## Glycine max LOC100791278 NAD(P)-binding domain-containing protein

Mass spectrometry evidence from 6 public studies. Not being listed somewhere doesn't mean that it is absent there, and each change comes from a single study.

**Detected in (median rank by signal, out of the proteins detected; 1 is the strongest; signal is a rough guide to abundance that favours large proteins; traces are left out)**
  alternative protein food  no. 290 of 4300 (1 study)
  miso (microbial community with Glycine max)  no. 330 of 1200 (1 study)
  tofu  no. 640 of 1300 (1 study)
  tempeh (microbial community with Glycine max)  no. 580 of 1100 (1 study)
  radicle  no. 990 of 3100 (1 study)
  root  no. 1400 of 5500 (1 study)
  leaf  no. 1700 of 7200 (1 study)
  seed  no. 1600 of 3500 (1 study)